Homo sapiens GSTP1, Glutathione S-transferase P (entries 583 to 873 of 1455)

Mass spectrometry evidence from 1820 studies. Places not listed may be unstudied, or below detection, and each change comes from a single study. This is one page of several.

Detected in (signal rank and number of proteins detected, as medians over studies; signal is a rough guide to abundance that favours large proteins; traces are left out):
• bile duct — #180 of 2800 (2 studies, 140 to 210)
• neuroblastoma cells — #170 of 2700 (2 studies, 84 to 260)
• CD3+ T cells — #190 of 3100 (1 study)
• visceral adipose tissue — #160 of 2300 (3 studies, 61 to 440)
• pluripotent stem cell-derived neurons — #220 of 4100 (1 study)
• HMC3 cells — #300 of 8100 (2 studies, 140 to 460)
• QH cells — #200 of 3500 (1 study)
• colon submucosa/wall — #190 of 3000 (1 study)
• CD8+ CAR-T cells — #270 of 6400 (1 study)
• SW1710 cells — #170 of 2500 (1 study)
• glioblastoma — #200 of 3400 (8 studies, middle half 150 to 260)
• DKFZ-BT66 cells — #260 of 5700 (1 study)
• cartilage — #86 of 620 (1 study)
• epithelium overlying fibroblastic foci — #170 of 2500 (1 study)
• SD-1 cells — #260 of 5700 (1 study)
• KKU-100 cells — #39 of 130 (1 study)
• breast — #170 of 2300 (6 studies, 100 to 360)
• cervix — #75 of 460 (1 study)
• D283 Med cells — #340 of 9600 (1 study)
• cortical neurons — #160 of 2200 (1 study)
• induced regulatory T cells — #210 of 3500 (1 study)
• lens — #100 of 880 (2 studies, 75 to 140)
• BJ fibroblasts — #180 of 2500 (1 study)
• adipose tissue mast cells — #190 of 3000 (1 study)
• HCT-15 cells — #270 of 5900 (2 studies, 54 to 490)
• 293T cells — #260 of 5400 (2 studies, 150 to 370)
• glomerulus — #150 of 1600 (6 studies, 130 to 220)
• sweat — #110 of 920 (2 studies, 100 to 110)
• CD8+ T cells — #180 of 2400 (4 studies, 110 to 320)
• left atrium — #260 of 5300 (1 study)
• stem cell-derived cerebral organoids — #270 of 5600 (1 study)
• trigeminal ganglion — #170 of 2300 (1 study)
• subcutaneous adipose tissue — #200 of 3100 (4 studies, 69 to 440)
• SiHa cells — #140 of 1400 (1 study)
• NUGC-4 cells — #180 of 2300 (1 study)
• Mast97 cells — #340 of 8700 (1 study)
• hippocampal graft (Homo sapiens with Mus musculus) — #320 of 7600 (1 study)
• tumor-associated macrophages — #250 of 4700 (2 studies, 97 to 410)
• blood platelets — #160 of 1900 (3 studies, 160 to 260)
• articular cartilage — #93 of 630 (3 studies, 60 to 260)
• left ventricle — #260 of 5000 (5 studies, 230 to 390)
• kidney perfusate — #66 of 310 (1 study)
• C-33 A cells — #140 of 1400 (1 study)
• nasal mucosa — #180 of 2400 (2 studies, 90 to 280)
• MRC-5 cells (Homo sapiens with Simian adenovirus Y25 with Severe acute respiratory syndrome coronavirus 2) — #290 of 5900 (1 study)
• HCA2 fibroblasts — #170 of 2000 (1 study)
• HaCaT cells (Homo sapiens with Human alphaherpesvirus 1) — #290 of 5800 (1 study)
• NALM-6 cells — #340 of 8100 (1 study)
• carotid atherosclerotic plaque — #210 of 3000 (2 studies, 110 to 310)
• NCM460 cells — #140 of 1300 (1 study)
• temporal lobe — #240 of 3800 (1 study)
• sonicate fluid — #170 of 1900 (2 studies, 110 to 220)
• soleus muscle — #260 of 4700 (2 studies, 240 to 300)
• CD4+CCR6+ T cells — #270 of 5000 (1 study)
• prostate — #200 of 2500 (5 studies, 30 to 240)
• patient-derived glioblastoma cells — #250 of 4100 (1 study)
• THP-1 cells (Homo sapiens with Semliki Forest virus) — #280 of 4900 (1 study)
• ventricular zone — #200 of 2600 (1 study)
• organotypic epidermis — #320 of 6700 (1 study)
• mammary gland — #120 of 950 (1 study)
• prefrontal cortex — #160 of 1600 (3 studies, 110 to 590)
• saliva (microbial community with Homo sapiens) — #130 of 1100 (1 study)
• tumor — #320 of 6200 (1 study)
• HFF-1 cells (Homo sapiens with Monkeypox virus) — #220 of 3000 (1 study)
• MAST109 cells — #380 of 8700 (1 study)
• MDA-MB-231-LM2 cells — #300 of 5600 (1 study)
• outer annulus fibrosus — #160 of 1500 (1 study)
• naive B cells — #230 of 3300 (2 studies, 200 to 260)
• tubulointerstitium — #150 of 1300 (1 study)
• renal proximal tubular epithelial cells — #360 of 7500 (1 study)
• hippocampus — #270 of 4100 (4 studies, 210 to 1100)
• thrombus — #170 of 1800 (2 studies, 150 to 200)
• melanoma tumor — #220 of 2700 (1 study)
• SK-MEL-28 cells — #230 of 3100 (1 study)
• white matter — #190 of 2000 (6 studies, 40 to 600)
• breast tumor — #240 of 3200 (9 studies, middle half 180 to 320)
• RD cells — #370 of 7700 (2 studies, 190 to 560)
• proximal tubular epithelial cells — #340 of 6400 (1 study)
• Hs 578T cells — #320 of 5600 (2 studies, 150 to 490)
• 293T cells (Homo sapiens with Severe acute respiratory syndrome coronavirus 2) — #370 of 7600 (1 study)
• bone marrow stromal cells — #230 of 2800 (2 studies, 160 to 300)
• olfactory mucosa — #250 of 3300 (1 study)
• BT12 cells — #210 of 2400 (1 study)
• BT-549 cells — #340 of 5900 (4 studies, 67 to 780)
• triple-negative breast cancer cells — #210 of 2300 (1 study)
• colon — #230 of 2700 (9 studies, middle half 130 to 260)
• pericytes (Homo sapiens with Severe acute respiratory syndrome coronavirus 2) — #360 of 6500 (1 study)
• HPNE cells — #230 of 2600 (2 studies, 210 to 250)
• jaw bone — #62 of 190 (1 study)
• HK-2 cells (Homo sapiens with Severe acute respiratory syndrome coronavirus 2) — #300 of 4300 (1 study)
• HFFF2 cells — #370 of 6700 (1 study)
• CD4+ CAR-T cells — #330 of 5100 (1 study)
• conventional CD4+ T cells — #250 of 3000 (1 study)
• iPSC-derived astrocytes (Homo sapiens with JC polyomavirus) — #400 of 7600 (1 study)
• activated CD4+ T cells — #270 of 3400 (1 study)
• bone marrow reticulocytes — #190 of 1700 (1 study)
• embryo — #160 of 1200 (1 study)
• VM-Cub-1 cells — #230 of 2400 (1 study)
• cerebellar cortex — #160 of 1100 (2 studies, 79 to 240)
• Tig120 fibroblasts — #280 of 3500 (1 study)
• AMO-1 cells — #290 of 3900 (2 studies, 85 to 500)
• skeletal muscle — #220 of 2100 (17 studies, middle half 180 to 350)
• renal proximal tubular epithelial cells (Homo sapiens with BK polyomavirus) — #410 of 7500 (1 study)
• C1R cells — #220 of 2200 (1 study)
• valve interstitial cells — #410 of 7600 (1 study)
• mammary epithelial and breast cancer cell lines — #310 of 4300 (1 study)
• MDA-MB-468 cells — #330 of 4800 (4 studies, 150 to 510)
• cortical organoids — #330 of 4800 (5 studies, 59 to 920)
• olfactory bulb — #260 of 3000 (2 studies, 67 to 460)
• dorsolateral prefrontal cortex — #260 of 2800 (1 study)
• heart — #240 of 2400 (6 studies, 110 to 520)
• T cells — #300 of 3700 (7 studies, 9 to 720)
• pericytes (Homo sapiens with Human immunodeficiency virus 1 with Severe acute respiratory syndrome coronavirus 2) — #400 of 6500 (1 study)
• UT-7 cells — #380 of 5900 (1 study)
• interventricular septum — #370 of 5400 (1 study)
• regulatory T cells — #280 of 3100 (1 study)
• dental plaque (microbial community with Homo sapiens) — #250 of 2500 (1 study)
• macrophages — #300 of 3600 (2 studies, 44 to 560)
• PC-3 and PC-3M cells — #260 of 2600 (1 study)
• KCNR cells — #470 of 8700 (1 study)
• abdominal aorta — #120 of 600 (1 study)
• sural nerve — #160 of 920 (1 study)
• cerebral cortex — #350 of 4600 (6 studies, 180 to 650)
• PSN1 cells — #490 of 8900 (1 study)
• hepatic stellate cells — #420 of 6400 (1 study)
• alveoli — #190 of 1400 (1 study)
• adipose-derived stem cells — #290 of 3100 (1 study)
• MKN45 cells — #260 of 2400 (1 study)
• hair shaft — #110 of 440 (2 studies, 97 to 120)
• LM2 cells — #460 of 7400 (1 study)
• right atrium — #390 of 5200 (2 studies, 210 to 570)
• mesenchymal stem cells — #380 of 4800 (4 studies, 73 to 700)
• UPMM2 cells — #300 of 3000 (1 study)
• intestine — #270 of 2400 (2 studies, 220 to 320)
• medulla-derived Silk-Ovarioids — #130 of 580 (1 study)
• U-87 MG cells — #400 of 5200 (4 studies, 200 to 860)
• arterial media — #140 of 670 (1 study)
• RKO cells — #410 of 5200 (9 studies, middle half 160 to 590)
• small intestine epithelium — #170 of 890 (1 study)
• mural thrombus — #230 of 1700 (1 study)
• ileal surface epithelium — #180 of 1100 (1 study)
• drain fluid — #220 of 1500 (1 study)
• premotor cortex — #350 of 3700 (1 study)
• SGBS preadipocytes — #290 of 2600 (1 study)
• left atrial appendage — #270 of 2200 (1 study)
• umbilical cord blood — #270 of 2200 (1 study)
• amniotic fluid cells — #250 of 1800 (3 studies, 27 to 260)
• SKM-1 cells — #460 of 6000 (1 study)
• dermis — #280 of 2300 (3 studies, 230 to 430)
• substantia nigra — #330 of 3200 (4 studies, 110 to 410)
• astrocytes (Homo sapiens with Severe acute respiratory syndrome coronavirus 2) — #440 of 5600 (1 study)
• RC-K8 cells — #530 of 7800 (1 study)
• pleura — #450 of 5500 (1 study)
• surgical drain fluid — #250 of 1700 (1 study)
• lymph node perfusate — #230 of 1500 (1 study)
• MDA-MB-231 cells — #390 of 4200 (39 studies, middle half 170 to 540)
• motor cortex — #330 of 3000 (1 study)
• hematopoietic stem cells — #360 of 3500 (1 study)
• HFFF2 cells (Homo sapiens with Human betaherpesvirus 5) — #510 of 6800 (1 study)
• oocytes — #270 of 1900 (1 study)
• follicular fluid — #200 of 980 (1 study)
• lateral ganglionic eminence — #180 of 770 (1 study)
• glomeruli — #220 of 1200 (4 studies, 100 to 350)
• vertebra — #480 of 5700 (1 study)
• bladder cancer cell lines — #450 of 4900 (1 study)
• annulus fibrosus — #65 of 100 (1 study)
• OSU-CLL cells — #190 of 840 (1 study)
• A549 cells (Homo sapiens with Human adenovirus C serotype 5) — #490 of 5600 (1 study)
• LN-18 cells — #310 of 2300 (1 study)
• fibroblasts (Homo sapiens with Human betaherpesvirus 5) — #550 of 6900 (1 study)
• pheochromocytoma cells — #400 of 3600 (1 study)
• MOLT-16 cells — #380 of 3400 (1 study)
• dorsal subventricular zone — #180 of 770 (1 study)
• jejunum — #86 of 160 (1 study)
• sperm — #340 of 2600 (9 studies, middle half 280 to 480)
• H1299 cells — #570 of 7300 (3 studies, 170 to 890)
• MSTO-211H spheroids — #130 of 360 (1 study)
• medial ganglionic eminence — #190 of 760 (1 study)
• BT-20 cells — #420 of 4000 (1 study)
• kidney tubules — #480 of 5000 (1 study)
• cortical plate — #350 of 2600 (1 study)
• WM989-A6-G3 cells — #120 of 280 (1 study)
• astrocytes (Homo sapiens with Human immunodeficiency virus 1 with Severe acute respiratory syndrome coronavirus 2) — #510 of 5600 (1 study)
• THP-1 macrophages (Homo sapiens with Vaccinia virus) — #590 of 7200 (1 study)
• pancreatic β-like cell spheroids — #340 of 2400 (1 study)
• inner annulus fibrosus — #220 of 970 (1 study)
• B cells — #380 of 2900 (3 studies, 68 to 1500)
• 1BR3-hTERT cells — #610 of 7400 (1 study)
• prostate cancer cells — #480 of 4500 (2 studies, 290 to 670)
• mesangial cells — #590 of 6800 (1 study)
• pelvis — #530 of 5400 (1 study)
• giant cell tumor of bone cells — #600 of 7000 (1 study)
• UPMM3 cells — #410 of 3200 (1 study)
• cerebellar white matter — #220 of 890 (1 study)
• osteosarcoma cells — #610 of 7100 (1 study)
• placental villi (Homo sapiens with Zika virus) — #410 of 3200 (1 study)
• TIG-3 cells — #600 of 6700 (1 study)
• SK-MEL-2 cells — #600 of 6600 (1 study)
• HEL92.1.7 cells — #560 of 5800 (1 study)
• wound fluid — #200 of 750 (1 study)
• meninges — #390 of 2800 (2 studies, 240 to 540)
• muscle-tendon tissue — #410 of 3000 (1 study)
• skin dermal-epidermal junction — #230 of 920 (1 study)
• skin mast cells — #410 of 2900 (1 study)
• adipocytes — #460 of 3700 (2 studies, 320 to 600)
• myocardium — #400 of 2800 (1 study)
• DU145 cells — #590 of 6200 (2 studies, 370 to 820)
• umbilical artery — #170 of 500 (1 study)
• LNCaP-abl cells — #330 of 1900 (1 study)
• cortex-derived Silk-Ovarioids — #180 of 580 (1 study)
• CD4+ T cells — #550 of 5200 (4 studies, 230 to 3100)
• reticulocytes — #260 of 1200 (1 study)
• sensorimotor cortex — #440 of 3200 (1 study)
• Burkitt lymphoma tumor — #550 of 4900 (1 study)
• osteoblasts — #660 of 7100 (1 study)
• HSMM-C3 cells — #510 of 4100 (1 study)
• MO3.13 cells — #340 of 1800 (4 studies, 72 to 1100)
• intracellular in epithelial cells (Pseudomonas aeruginosa with Homo sapiens) — #520 of 4200 (1 study)
• SF188 cells — #420 of 2800 (1 study)
• HFE145 cells — #400 of 2400 (1 study)
• middle temporal gyrus — #460 of 3200 (1 study)
• lymphoblastoid cells — #490 of 3600 (2 studies, 210 to 780)
• MEG-01 cells — #700 of 7300 (2 studies, 290 to 1100)
• cervical squamous cell carcinoma cells — #660 of 6300 (1 study)
• KYSE-270 cells — #770 of 8300 (1 study)
• SU.86.86 cells — #760 of 7900 (1 study)
• placental villi — #490 of 3200 (1 study)
• RH36 cells — #560 of 4300 (1 study)
• synovial membrane — #720 of 7000 (1 study)
• cerebral arteries — #180 of 430 (1 study)
• skin epidermis — #130 of 240 (1 study)
• midbrain organoids — #580 of 4400 (2 studies, 100 to 1000)
• red blood cells — #200 of 490 (7 studies, 59 to 260)
• striatum — #260 of 840 (1 study)
• subplate — #260 of 830 (1 study)
• PEO1 cells — #720 of 6300 (1 study)
• kidney stone — #180 of 400 (1 study)
• UM-UC-3 cells — #590 of 4100 (2 studies, 310 to 870)
• H1688 cells — #430 of 2200 (1 study)
• blood — #430 of 2200 (2 studies, 170 to 690)
• coronary artery — #280 of 880 (1 study)
• decidua — #410 of 1900 (1 study)
• bile — #430 of 2000 (2 studies, 360 to 490)
• metastatic tumor — #430 of 2100 (1 study)
• endothelial cells — #490 of 2700 (2 studies, 150 to 830)
• NP/inner annulus fibrosus — #300 of 990 (1 study)
• intrahepatic cholangiocarcinoma cell lines — #490 of 2700 (1 study)
• intervertebral disc — #360 of 1400 (1 study)
• lymph — #150 of 250 (1 study)
• temporal cortex — #670 of 4800 (2 studies, 560 to 770)
• BPH1 cells — #380 of 1600 (1 study)
• vitreous humor — #240 of 600 (2 studies, 110 to 370)
• brain parenchyma — #230 of 570 (1 study)
• RD cells (Homo sapiens with Enterovirus A71) — #500 of 2600 (1 study)
• 451Lu cells — #620 of 4000 (1 study)
• internal thoracic artery endothelial cells — #550 of 3000 (1 study)
• skull — #650 of 4200 (2 studies, 510 to 800)
• testis — #630 of 3900 (2 studies, 290 to 970)
• HFF cells infected with parasites (Toxoplasma gondii with Homo sapiens) — #640 of 4000 (1 study)
• urothelial tumor cells — #620 of 3700 (1 study)
• embryoid bodies — #880 of 7200 (1 study)
• aqueous humor — #280 of 740 (6 studies, 150 to 350)
• COR-L24 cells — #960 of 8500 (1 study)
• urothelial tumoroids — #640 of 3800 (1 study)
• intervertebral disc (Homo sapiens with Mycobacterium tuberculosis) — #390 of 1400 (1 study)
• LP-1 cells — #950 of 8100 (1 study)
• skeletal muscle fibers — #490 of 2200 (7 studies, 270 to 910)
• OV231 cells — #910 of 7200 (1 study)
• myospheres — #540 of 2500 (1 study)
• peritoneum — #200 of 320 (1 study)
• RT-112 cells — #550 of 2600 (2 studies, 180 to 930)
• nucleus pulposus — #320 of 830 (1 study)
• spinal cord — #310 of 820 (1 study)
• urine — #350 of 990 (12 studies, middle half 240 to 450)
• GSC456 glioblastoma stem cells — #940 of 7000 (1 study)
• gastric tumor tissue — #440 of 1500 (1 study)
• liver — #780 of 4700 (19 studies, middle half 530 to 1000)
• SCC13 cells — #760 of 4400 (1 study)
• SiHa cells (Homo sapiens with Human papillomavirus type 16) — #740 of 3900 (1 study)
• 22Rv1 cells — #840 of 5000 (4 studies, 120 to 2100)
• uterosacral ligament — #350 of 870 (1 study)
• SEM cells — #1100 of 8100 (1 study)
• breast cell lines — #590 of 2300 (1 study)
• glioblastoma stem cells — #660 of 2900 (2 studies, 87 to 1200)
• synovial fluid — #270 of 490 (1 study)
• pelvis bone marrow — #910 of 5500 (1 study)
• gingival epithelial cells — #420 of 1100 (1 study)
• metastatic pancreatic ductal adenocarcinoma tumor — #1000 of 7000 (1 study)
• 1411H cells — #580 of 2100 (1 study)
• blood serum — #320 of 630 (3 studies, 190 to 690)
• intracranial artery — #270 of 420 (1 study)